## A0A0D9S602 (Ribosomal_L28e domain-containing protein), Chlorocebus sabaeus

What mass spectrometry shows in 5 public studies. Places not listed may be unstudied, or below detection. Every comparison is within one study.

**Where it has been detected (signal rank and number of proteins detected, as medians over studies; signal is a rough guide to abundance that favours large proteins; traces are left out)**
COS-7 cells — #97 of 7900 (1 study)
Vero E6 cells — #320 of 5100 (2 studies, 34 to 600)
Vero E6 cells (Chlorocebus sabaeus with Severe acute respiratory syndrome coronavirus 2) — #420 of 4300 (4 studies, 36 to 590)